# IDUA Uncharacterized protein, Gallus gallus

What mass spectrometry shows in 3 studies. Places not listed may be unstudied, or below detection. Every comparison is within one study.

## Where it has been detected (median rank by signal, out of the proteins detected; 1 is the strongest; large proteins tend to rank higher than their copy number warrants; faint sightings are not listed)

- bursa of Fabricius (Gallus gallus with Reticuloendotheliosis virus) [no. 3800 of 5600 (1 study)]

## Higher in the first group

- day 15 vs day 1 of chondrogenic culture — chondrogenic micromass cultures from chicken embryonic limb bud chondroprogenitor cells — 4× (n=3)
- day 6 vs day 1 of chondrogenic culture — chondrogenic micromass cultures from chicken embryonic limb bud chondroprogenitor cells — 3.1× (n=3)

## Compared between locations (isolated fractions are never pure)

- migrasomes (collagen) vs cell body — Gallus gallus embryo cells — 2.6× higher (n=3)
- migrasomes (trypsin) vs cell body — Gallus gallus embryo cells — 2.4× higher (n=2)